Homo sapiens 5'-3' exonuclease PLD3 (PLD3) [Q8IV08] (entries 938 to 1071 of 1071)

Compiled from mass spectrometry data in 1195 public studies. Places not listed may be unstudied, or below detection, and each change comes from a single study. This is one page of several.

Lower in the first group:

- TNFα and IL-1β stimulation (14 days) vs unstimulated — small extracellular vesicles from the supernatant of human iPSC-derived astrocytes — 2.4× (n=5)
- IFNγ plus LPS (48 h) vs untreated — macrophages differentiated from human induced pluripotent stem cells — 3× (n=3)
- IFNγ plus LPS vs IL-4 (48 h) — macrophages differentiated from human induced pluripotent stem cells — 3.1× (n=3)
- HSV-1 (MOI 0.1, 5 days) vs mock infection — human iPSC-derived (KOLF2.1J) neurons differentiated for 21 days — 1.7× (n=3)
- HSV-1 (MOI 1, 5 days) vs mock infection — human iPSC-derived (KOLF2.1J) neurons differentiated for 21 days — 1.7× (n=3)
- day 4 of differentiation vs day 0 iPSCs — human Ff-I01 iPSCs differentiated into hepatocyte-like cells in 2D culture — 1.4× (n=2)
- chronic BRAF-inhibitor resistant vs parental, both DMSO-treated — human K029A melanoma cells — 1.4× (n=3)
- pitavastatin plus GGPP vs pitavastatin alone, in BRAF-inhibitor resistant cells — human K029A melanoma cells — 1.5× (n=3)
- imatinib-resistant ImR vs parental K562, both drug-free — human K562 chronic myeloid leukemia cells and their imatinib-resistant derivative ImR — 1.5× (n=4)
- hypoxia (1% O2, 48 h) vs normoxia at day 20 — iPSC-derived kidney organoids at day 20 of differentiation — 2.4× (n=4)
- LNCaP prostate cancer cells vs benign RWPE-1 cells, both in MEM — human LNCaP prostate cancer cells vs human RWPE-1 benign prostate epithelial cells — 2.2× (n=3)
- compound T (48 h) vs DMSO — human LNCaP cells — 1.9× (n=3)
- stimulation (anti-CD3/CD28, IL-12, IL-18, 18 h) vs IL-2 only — IL-2 expanded human MAIT cells isolated from blood and cultured — 1.9× (n=4)
- human plasma-like medium vs conventional DMEM, both in 2D culture — human MCF-7 breast cancer cells — 1.6× (n=4)
- Melbourne Medium vs conventional DMEM, both in 2D culture — human MDA-MB-231 breast cancer cells — 1.5× (n=4)
- CPYPP (10 µM, 24 h) vs untreated — human MDA-MB-435 cells — quantified only in control (n=2)
- WEHI-092 (10 µM, 24 h) vs DMSO — human MiaPaCa-2 pancreatic cancer cells — 1.5× (n=5)
- day 10 vs day 1 of differentiation, without IGF1 — primary human myotubes differentiated in culture from skeletal muscle myoblasts in serum-free medium — 1.7× (n=4)
- day 10 vs day 1 of differentiation, with IGF1 — primary human myotubes differentiated in culture from skeletal muscle myoblasts in serum-free medium — 2.1× (n=4)
- CDS2 knockout vs control sgRNA — human NCI-H2030 lung cancer cells — 1.8× (n=4)
- radioresistant OE33R vs parental radiosensitive OE33P — human OE33 oesophageal adenocarcinoma cells — 1.9× (n=4)
- BCL2 inhibitor (72 h) vs DMSO — human high-grade serous ovarian cancer cells — 1.8× (n=3)
- day 59 duct-like organoids vs day 13 pancreatic progenitors — pancreatic cells differentiated in vitro from human embryonic stem cell line HUES8 — 2.4× (n=3)
- compound T (48 h) vs DMSO — human PC3 cells — 1.8× (n=3)
- signet ring carcinoma cells vs non-cancerous epithelial cells — laser-microdissected cells from formalin-fixed prostate tissue of a patient with signet ring cell carcinoma — 2.3× (n=3)
- STAU1 knockdown vs control — human RD embryonal rhabdomyosarcoma cells — 2.7× (n=3)
- day 3 vs day 0 of neuronal induction, 3D culture — human ReNcell neural stem cells differentiated into neurons — 1.4× (n=2)
- day 8 vs day 0 of neuronal induction, 3D culture — human ReNcell neural stem cells differentiated into neurons — 1.5× (n=2)
- day 18 vs day 0 of neuronal induction, 3D culture — human ReNcell neural stem cells differentiated into neurons — 1.6× (n=2)
- 12 h after enzymatic dissociation vs undissociated monolayer — human induced pluripotent stem cell-derived retinal pigment epithelium monolayers — 1.4× (n=3)
- 48 h after enzymatic dissociation vs undissociated monolayer — human induced pluripotent stem cell-derived retinal pigment epithelium monolayers — 1.8× (n=3)
- enlarged cells vs contact-inhibited cells, both in palbociclib for 6 days — human RPE1 cells arrested in G1 with palbociclib — 2.6× (n=3)
- KSFM vs MEM culture medium in RWPE-1 cells — human RWPE-1 benign prostate epithelial cells — 2.1× (n=3)
- 10 µM TBBPA vs DMSO (4 days) — in vitro differentiated human SGBS adipocytes — 2× (n=4)
- 10 µM TCBPA vs DMSO (4 days) — in vitro differentiated human SGBS adipocytes — 2× (n=4)
- 10 µM TBBPA vs DMSO (8 days) — in vitro differentiated human SGBS adipocytes — 4.7× (n=4)
- 10 µM TCBPA vs DMSO (8 days) — in vitro differentiated human SGBS adipocytes — 2.8× (n=4)
- 10-fold excess cysteine vs complete medium (24 h) — human SKBR3 cells — 1.6× (n=3)
- Japanese encephalitis virus infection vs mock — human SK-N-SH neuroblastoma cells — 2× (n=3)
- West Nile virus infection vs mock — human SK-N-SH neuroblastoma cells — 2.4× (n=3)
- leiomyosarcoma vs undifferentiated pleomorphic sarcoma — formalin-fixed paraffin-embedded soft tissue sarcoma tumours from patients — 2.5× (n=10)
- periprosthetic joint infection vs non-infectious arthroplasty failure — sonicate fluid from arthroplasty components removed at revision surgery from people — 4.2× (n=24)
- 1 day vs 0 min of differentiation — human pluripotent stem cells differentiating into cerebral organoids — 1.3× (n=4)
- 4 days vs 0 min of differentiation — human pluripotent stem cells differentiating into cerebral organoids — 1.5× (n=4)
- 8 days vs 0 min of differentiation — human pluripotent stem cells differentiating into cerebral organoids — 1.3× (n=4)
- Semliki Forest virus infection vs mock — human THP-1 cells — 4.4× (n=4)
- MVA infection (12 h) vs mock-infected (12 h) — PMA-differentiated human THP-1 macrophages — 2× (n=2)
- MVA infection with cytosine arabinoside (12 h) vs mock-infected (12 h) — PMA-differentiated human THP-1 macrophages — 2× (n=2)
- OPE mixture 1:20,000 vs vehicle — human THP-1 macrophages — 1.4× (n=3)
- 10 µM ALGERNON (72 h) vs untreated — human U251 glioblastoma cells — 1.5× (n=3)
- DON vs untreated — human U937 promonocytic cells — 1.3× (n=3)
- TBXT-inhibiting DARPin D4 vs control DARPin E3_5, both with IGFBP3 knockout — human UM-Chor1 chordoma cells expressing Cas9 — 1.8× (n=3)
- CKD stage 5 vs healthy controls — urine of adult people — 8× (n=6)
- CKD stage 5 vs CKD stage 1 — urine of adult people — 6.3× (n=9)

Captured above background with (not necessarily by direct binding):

- GST-Spike tail (1237-1273) pull-down vs GST alone — glutathione-Sepharose pull-downs from human 293T cell lysate — quantified only in Full tail (n=3)
- HA-calnexin pull-down vs HA tag alone, mock-infected — anti-HA pull-downs from human A549 cells constitutively expressing HA-tagged proteins — quantified only in CNX mock (n=4)
- RP11-433J24.5 microprotein pull-down vs FLAG control — anti-FLAG pull-downs from human cells expressing FLAG-tagged constructs — quantified only in RP11-433J24.5 bait (n=3)
- x-alk-IAA probe with UV vs without UV — neutravidin pull-downs of clicked probe-labeled proteins from human epithelial cancer cells — quantified only in x-alk-IAA UV (n=4)
- x-alk-TA probe with UV vs without UV — neutravidin pull-downs of clicked probe-labeled proteins from human epithelial cancer cells — 8.3× (n=4)
- UXT BioID vs EGFP BioID, with FBS — streptavidin pull-downs of BioID-labelled proteins from human Flp-In T-REx 293 cells — quantified only in UXT FBS (n=3)
- UXT BioID vs EGFP BioID, starvation — streptavidin pull-downs of BioID-labelled proteins from human Flp-In T-REx 293 cells — quantified only in UXT starved (n=3)
- Kir2.1 Δ314-315 mutant BioID vs transmembrane control BioID — BirA*-FLAG bait BioID streptavidin pull-downs from human Flp-In T-REx 293 cells — quantified only in Kir2.1 mutant (n=3)
- SLC6A8 wild-type pull-down vs GFP alone — Strep-Tactin pull-downs from human HEK293 Jump-In cells expressing Strep-HA tagged bait — 9× (n=2)
- SLC4A2 pull-down vs GFP alone — StrepTactin pull-downs from doxycycline-induced human HEK 293 cells overexpressing a Strep-HA-tagged bait — quantified only in SLC4A2 (n=2)
- eGFP-FAN1 pull-down vs parental cells without GFP-FAN1 — GFP-Trap pull-downs from nuclear-enriched extracts of human HEK293 Flp-In T-REx cells — 13× (n=4)
- 10 uM Rabazi probe vs 10 uM rabeprazole without azide — probe-labelling pull-downs from human HEK293 MSR cells — 4.8× (n=3)
- ALFA-calnexin pull-down vs empty vector pull-down — anti-ALFA pull-downs from human HEK293T CNX knockout cells — quantified only in ALFA-CNX (n=3)
- TMEM192-3xHA vs TMEM192-2xFLAG IP, in parental cells — lysosome immunoprecipitations from human 293T cells expressing tagged TMEM192 — 350× (n=4)
- TMEM192-3xHA vs TMEM192-2xFLAG IP, in TECPR2 mutant cells — lysosome immunoprecipitations from human 293T cells expressing tagged TMEM192 — 960× (n=4)
- BirA-TRIM2 wild type vs BirA alone, no proteasome inhibitor — streptavidin pull-downs of biotinylated AviTag-ubiquitin from human HEK293T cells co-expressing HA-BirA fusions — 4.8× (n=2)
- PLD3-FLAG pull-down vs untagged PLD3 control — anti-FLAG pull-downs from human HEK293T cells co-expressing PLD3 and FICD — 160× (n=3)
- FICD-FLAG pull-down vs untagged FICD control — anti-FLAG pull-downs from human HEK293T cells co-expressing FICD and PLD3 — 3.1× (n=3)
- EMC1-myc (Bpa variants) pull-down vs empty vector control — anti-myc pull-downs from human HEK293T cells — 5.5× (n=4)
- ER-tag anti-HA IP vs control-tag IP — human HEK293T cells expressing EMC3-mScarlet epitope-tag constructs — quantified only in ER IP (n=3)
- N3pSof probe (100 µM) vs DMSO — probe-labelled protein enrichments from human HEK293T cells — 2.1× (n=4)
- N3pSof probe (200 µM) vs DMSO — probe-labelled protein enrichments from human HEK293T cells — 3.4× (n=4)
- proN6pA probe (100 µM) vs DMSO — probe-labelled protein enrichments from human HEK293T cells — 9.1× (n=4)
- 2 µM vioprolide A photoprobe pull-down vs DMSO — vioprolide A photoprobe pull-downs from human Jurkat cells — 3.6× (n=3)
- galectin-9 IP vs isotype IgG IP — anti-galectin-9 immunoprecipitates from human monocyte-derived dendritic cells vs anti-IgG isotype control immunoprecipitates from human monocyte-derived dendritic cells — quantified only in Gal9 IP (n=3)
- 1 µM XO44 probe vs no probe (DMSO only) — XO44 probe pull-downs from human MV4-11 cells — 3× (n=2)
- Ac4GalNAz-labelled pull-down vs vehicle (DMSO) pull-down — streptavidin pull-downs of newly synthesized extracellular matrix proteins from human NCI-H358 lung carcinoma cells grown in decellularized rat lung scaffolds — 3.5× (n=3)
- Ac4GalNAz-labelled pull-down vs vehicle (DMSO) pull-down — streptavidin pull-downs of newly synthesized extracellular matrix proteins from human NCI-H358 lung carcinoma cell tumoroids — 7.5× (n=4)
- StcE E447D pull-down vs unenriched lysate — StcE E447D mucin pull-downs from human OVCAR-3 ovarian cancer cell lysate vs human OVCAR-3 ovarian cancer cell lysate — 16× (n=3)
- endocytosed biotinylated capture vs control capture, hypoxia — streptavidin pull-downs from patient-derived glioblastoma culture U3017MG — 51× (n=3)
- mouse anti-ITM2B pull-down vs mouse IgG control — anti-ITM2B immunoprecipitates from post-mortem human retina — 33× (n=3, technical repeats)
- NS4A BioID vs negative control — BioID proximity-labelled proteins from human T-REx HEK293 cells — 14× (n=4)
- NS4B BioID vs negative control — BioID proximity-labelled proteins from human T-REx HEK293 cells — 8.9× (n=4)
- endocytosed biotinylated capture vs control capture, normoxia — streptavidin pull-downs from human U87MG glioma cells — 25× (n=3)
- endocytosed biotinylated capture vs control capture, hypoxia — streptavidin pull-downs from human U87MG glioma cells — 16× (n=3)

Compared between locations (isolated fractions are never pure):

- embryonal carcinoma cells vs foreskin fibroblasts — Homo sapiens — 2.1× higher (n=3)
- late vs early endosomes, infected without amphotericin B — Homo sapiens A549 cells — 3.8× higher (n=3)
- primary adipocytes vs stromal vascular fraction — Homo sapiens — 2.7× lower (n=7)
- density fraction 4 (endo-lysosomal-enriched EVs) vs fraction 1 (plasma membrane-enriched EVs) — extracellular vesicles isolated by density gradient from postmortem brain tissue of individuals with Alzheimer's disease — 2× higher (n=8)
- density fraction 8 vs fraction 1 — extracellular vesicles isolated by density gradient from postmortem brain tissue of individuals with Alzheimer's disease — 2.4× higher (n=5)
- immune-enriched vs tumor-enriched cellular neighborhood — archival FFPE triple-negative breast cancer tissue, laser-microdissected cellular neighborhoods — 4.6× higher (n=4)
- CAF secretome vs colorectal cancer cell secretome — Homo sapiens culture medium — 1.6× higher (n=9)
- cancer-associated fibroblasts vs cancer cell lines — Homo sapiens — 3.2× higher (n=3)
- isolated cerebral vessels vs bulk cortical tissue — cortical brain tissue of healthy adult humans — 2.7× lower (n=4)
- cortical plate vs ventricular zone — microdissected layers of human developing neocortex — 2.9× higher (n=4, technical repeats)
- nucleus vs cytoplasm in mock-infected cells — Homo sapiens cultured cells — 6.4× lower (n=4)
- fibroblasts vs embryonic stem cells — Homo sapiens — 2.9× lower (n=3)
- fibroblastic foci vs IPF alveoli — laser-capture microdissected formalin-fixed lung tissue from humans — 5.4× lower (n=12)
- foreskin fibroblasts vs H9 embryonic stem cells — Homo sapiens — 1.5× lower (n=3)
- foreskin fibroblasts vs HS980 embryonic stem cells — Homo sapiens — 1.7× lower (n=3)
- nuclear vs cytoplasmic fraction, mock-infected — Homo sapiens foreskin fibroblasts — 4× lower (n=3)
- immortalized HCMEC/D3 cells vs primary HBMVEC — Homo sapiens — 4.9× lower (n=3)
- nuclear fraction vs cytoplasmic fraction — Homo sapiens HEK293F cells — 8.9× lower (n=4)
- microsomes vs cell lysate — human HEK293T cells expressing cleavable epitope-tagged REEP5 — 1.7× higher (n=3)
- microsomes vs cell lysate — human HEK293T cells expressing cleavable epitope-tagged SEC61b — 1.6× higher (n=3)
- hepatic stellate cells vs hepatocytes — Homo sapiens — 6.7× higher (n=3)
- HepG2 cells vs PH5CH hepatocytes — Homo sapiens — 1.6× lower (n=3)
- HLE cells vs PH5CH hepatocytes — Homo sapiens — 1.6× lower (n=3)
- HT-29 cells vs iPSCs — Homo sapiens — 3.3× lower (n=3)
- Huh-7 Lunet hepatoma cells vs HEK293 cells — Homo sapiens — 5.4× higher (n=4)
- HUVECs vs iPSCs — Homo sapiens — 1.7× lower (n=3)
- hiPS cells vs HEK293 cells, both carrying inducible KRAB-dCas9 — Homo sapiens — 2.8× higher (n=3)
- neurites vs somata, wild-type ZNF804A — Homo sapiens iPSC-derived cortical neurons — 1.8× lower (n=5)
- KURAMOCHI vs OVSAHO cells — Homo sapiens — 2.9× higher (n=6)
- KURAMOCHI vs NIHOVCAR3 cells — Homo sapiens — 4.5× lower (n=6)
- blood vessels vs alveoli — laser-microdissected formalin-fixed paraffin-embedded lung sections from people with idiopathic pulmonary fibrosis — 3.3× lower (n=3)
- MCF-7 vs HEK293 cells — Homo sapiens — 5.7× lower (n=3)
- nucleus vs whole cell input — human neural stem cells — 1.7× lower (n=4)
- nucleus vs cytosol — human neural stem cells — 2× lower (n=4)
- hSYN1::dTomato+ neurons vs SOX2::EGFP+ progenitors at day 60 — Homo sapiens — 1.5× higher (n=3)
- hSYN1::dTomato+ neurons vs SOX2::EGFP+ progenitors at day 90 — Homo sapiens — 1.8× higher (n=3)
- hSYN1::dTomato+ neurons vs SOX2::EGFP+ progenitors at day 120 — Homo sapiens — 1.6× higher (n=3)
- islets vs exocrine tissue, non-pregnant — Homo sapiens — 4× higher (n=6)
- stroma vs tumor epithelium — Homo sapiens — 2.5× higher (n=15)
- RKO cells vs iPSCs — Homo sapiens — 8.9× lower (n=3)
- SCC-25 cells vs HSC-6 cells — Homo sapiens — 4.9× higher (n=3)
- fibroblast-like synoviocytes vs mesenchymal stromal cells — Homo sapiens — 2.4× higher (n=5)
- whole adipose tissue vs stromal vascular fraction — Homo sapiens — 2.8× lower (n=7)
- white matter vs cortex in control brain — laser-microdissected formalin-fixed post-mortem human brain tissue — 1.8× lower (n=3)

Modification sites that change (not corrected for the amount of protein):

- Y7 phosphorylation (Q8IV08): regorafenib, selumetinib, vemurafenib and GDC-0994 combination vs vehicle — human SW620 colorectal carcinoma cells — 1.9× higher (n=2)